== aldh6a1 (Aldehyde dehydrogenase 6 family member A1) in Xenopus tropicalis ==

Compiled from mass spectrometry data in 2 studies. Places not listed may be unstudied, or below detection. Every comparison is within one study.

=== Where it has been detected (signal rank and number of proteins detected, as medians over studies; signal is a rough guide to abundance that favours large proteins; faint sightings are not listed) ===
• embryo; no. 100 of 1900 (1 study)
• toe tip with claw; no. 450 of 2100 (1 study)
• toe tip; no. 470 of 2300 (1 study)
• back skin; no. 480 of 2100 (1 study)